# Escherichia coli rcsF Outer membrane lipoprotein RcsF

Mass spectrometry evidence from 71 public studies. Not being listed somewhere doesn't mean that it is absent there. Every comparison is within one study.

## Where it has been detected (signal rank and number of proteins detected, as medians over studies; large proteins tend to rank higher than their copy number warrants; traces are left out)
biofilm | no. 510 of 2100 (2 studies, 470 to 540)
cultured cells (Escherichia coli with Escherichia phage hildybeyeler) | no. 730 of 2400 (1 study)
cultured cells | no. 780 of 1800 (55 studies, middle half 600 to 950)
adhered cells | no. 690 of 1000 (1 study)
cultured cells (Escherichia coli with Piromyces finnis) | no. 860 of 1600 (1 study)
cultured cells (Escherichia coli with Escherichia virus T7) | no. 1300 of 2700 (1 study)

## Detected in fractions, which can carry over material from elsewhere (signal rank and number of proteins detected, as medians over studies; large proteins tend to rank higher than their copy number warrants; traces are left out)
cultured cells, outer membrane | no. 21 of 400 (1 study)
cultured cells, outer membrane vesicles | no. 17 of 210 (1 study)
cultured cells, extracellular vesicles | no. 68 of 660 (2 studies, 12 to 120)
cultured cells, biomineralized gold nanoparticles | no. 41 of 230 (1 study)
cultured cells, membrane vesicles, gradient fraction 10 | no. 120 of 1100 (1 study)
cultured cells, membrane vesicles | no. 160 of 1500 (1 study)
cultured cells, membrane vesicles, gradient fraction 8 | no. 190 of 2000 (1 study)
cultured cells, membrane vesicles, gradient fraction 11 | no. 250 of 1900 (1 study)
cultured cells, membranes | no. 240 of 1600 (2 studies, 91 to 390)
cultured cells, insoluble fraction | no. 310 of 2000 (2 studies, 200 to 420)
cultured cells, inclusion bodies | no. 240 of 1100 (1 study)
cultured cells, membrane vesicles, gradient fraction 7 | no. 320 of 2000 (1 study)
cultured cells, membrane vesicles, gradient fraction 6 | no. 390 of 2000 (1 study)
cultured cells, membrane vesicles, gradient fraction 5 | no. 520 of 2000 (1 study)

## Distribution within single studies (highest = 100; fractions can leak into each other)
fractions of cultured cells: membrane vesicles, gradient fraction 10 100, membrane vesicles 98, membrane vesicles, gradient fraction 8 95, membrane vesicles, gradient fraction 11 71, down to membrane vesicles, gradient fraction 2 12
fractions of cultured cells: Tris/SDS-soluble fraction 100, Tris/Triton X-100-soluble fraction 64

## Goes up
Escherichia coli W3110 Δrha cells carrying a rhamnose-inducible expression vector, grown in LB | periplasmic hGH production (DsbA signal peptide) vs empty vector | 2× (n=3)
Escherichia coli W3110 Δrha cells carrying a rhamnose-inducible expression vector, grown in LB | periplasmic hGH production (OmpA signal peptide) vs empty vector | 1.7× (n=3)
Escherichia coli K-12 cells growing in LB | 90 min outgrowth vs stationary phase (0 min) | 2.3× (n=2)
Escherichia coli K-12 MG1655 cells grown in Gutnick minimal medium and nitrogen-starved for 24 h | sdsR deletion vs wild type | 1.3× (n=3)
Escherichia coli BW25113 cells grown anaerobically in LB with nitrate | tusA deletion vs wild type | 1.6× (n=3)
human SNU-C5 colorectal cancer cells | EPEC-0 infection (2 h) vs uninfected | 4.2× (n=2)
human SNU-C5 colorectal cancer cells | EPEC-1 infection (2 h) vs uninfected | 18× (n=2)
human SNU-C5 colorectal cancer cells | EPEC-2 infection (2 h) vs uninfected | 15× (n=2)
human SNU-C5 colorectal cancer cells | EPEC-1 TirAA infection (2 h) vs uninfected | 22× (n=2)

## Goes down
soluble fraction of E. coli delta metC cells grown in minimal medium to stationary phase | Resc4 expression vs natural metC expression | 2.5× (n=3)

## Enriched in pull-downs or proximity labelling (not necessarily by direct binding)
anti-FLAG pull-downs of peptidisc-reconstituted membrane proteome from Escherichia coli K-12 cells | PpiD-SPA pull-down vs control pull-down | 4.8× (n=6)

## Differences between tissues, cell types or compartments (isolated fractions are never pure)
Escherichia coli K-12 MG1655 cells grown in LB to early stationary phase | Tris/Triton X-100-soluble fraction vs Tris-soluble fraction | quantified only in Triton-soluble (n=3)
Escherichia coli K-12 MG1655 cells grown in LB to early stationary phase | Tris/SDS-soluble fraction vs Tris-soluble fraction | quantified only in SDS-soluble (n=3)
Escherichia coli cultured cells | outer membrane vesicles vs parent whole bacteria | 110× higher (n=3)